PE P-37:3

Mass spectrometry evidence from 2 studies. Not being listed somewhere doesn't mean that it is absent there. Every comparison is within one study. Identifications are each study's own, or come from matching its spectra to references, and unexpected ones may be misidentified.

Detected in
- blood plasma (Homo sapiens)	1 study
- frontal cortex (Homo sapiens)	1 study

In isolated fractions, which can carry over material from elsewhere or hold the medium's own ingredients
- frontal cortex, extracellular vesicles (Homo sapiens)	1 study